## PG 32:1

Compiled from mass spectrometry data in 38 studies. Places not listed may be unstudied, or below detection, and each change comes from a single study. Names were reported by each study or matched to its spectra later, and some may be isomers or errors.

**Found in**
* liver (Mus musculus): 6 studies
* skeletal muscle (Mus musculus): 3 studies
* kidney (Mus musculus): 2 studies
* sciatic nerve (Mus musculus): 2 studies
* lung airways (Mus musculus): 2 studies
* eggs (Aedes albopictus): 1 study
* leaf (Arabidopsis thaliana): 1 study
* head (Drosophila melanogaster): 1 study
* white adipose tissue (Homo sapiens): 1 study
* Huh7 cells (Homo sapiens): 1 study
* Huh-7 Lok cells (Homo sapiens): 1 study
* GSC 8-11 cells (Homo sapiens): 1 study
* BT-549 cells (Homo sapiens): 1 study
* hepatocytes (Homo sapiens): 1 study
* blood plasma (Homo sapiens): 1 study
* umbilical cord blood plasma (Homo sapiens): 1 study
* cord blood plasma (Homo sapiens): 1 study
* brain organoids (Homo sapiens): 1 study
* A375 cells (Homo sapiens): 1 study
* Hep3B cells (Homo sapiens): 1 study
* blood plasma (Mus musculus): 1 study
* retina (Mus musculus): 1 study
* dorsal root ganglion (Mus musculus): 1 study
* cerebral cortex (Mus musculus): 1 study
* RAW264.7 cells (Mus musculus): 1 study
* entorhinal cortex (Mus musculus): 1 study
* primary visual cortex (Mus musculus): 1 study
* cortical neurons (Mus musculus): 1 study
* activated B cells (Mus musculus): 1 study
* CH12 cells (Mus musculus): 1 study
* heart (Mus musculus): 1 study
* Neuro2A cells (Mus musculus): 1 study
* lung (Mus musculus): 1 study
* distal colon (Rattus norvegicus): 1 study
* colon (Rattus norvegicus): 1 study
* intestinal neoplasm (Rattus norvegicus): 1 study
* cultured cells (Sinorhizobium meliloti): 1 study
* cultured cells (Streptococcus pyogenes): 1 study

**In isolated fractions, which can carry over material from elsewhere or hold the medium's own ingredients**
* RAW264.7 cells, dense microsomes (Mus musculus): 1 study
* RAW264.7 cells, mitochondria (Mus musculus): 1 study
* RAW264.7 cells, nucleus (Mus musculus): 1 study
* RAW264.7 cells, plasma membrane (Mus musculus): 1 study
* gastrocnemius muscle, mitochondria (Rattus norvegicus): 1 study

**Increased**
* maternal blood plasma from pregnant women; delivery vs first trimester: 1.6-fold (n=56)
* human iPSC-derived brain organoids; PTEN and TP53 knockout vs wild type, both 1 month old: 1.7-fold (n=5)
* microdissected lung airways of adult male BALB/c mice; house dust mite sensitization vs saline, filtered air: 1.8-fold (n=8)
* left supraspinatus muscle of rats; 30 days after rotator cuff tear vs before tear: 2.1-fold (n=5)

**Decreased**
* human BT-549 breast cancer cells; ACSL1 siRNA vs non-targeting siRNA, both with vehicle: 1.7-fold (n=3)
* Streptococcus pyogenes M28PF1 cultures in THY-Tween medium; FabT mutant vs wild type, grown in THY-Tween: 1.8-fold (n=4)
* leaves of hydroponically grown Arabidopsis thaliana Col-0 seedlings; nitrogen starvation (3 days) vs nitrogen-replete medium, wild type: 2-fold (n=4)
* liver of adult male C57BL/6JRcc mice; high-fat diet vs control diet after lactation, control diet from mother and during lactation: 5.3-fold (n=3)
* sciatic nerve of male C57BL/6 mice; high-fat diet vs control diet, at 24 weeks: 3-fold (n=9)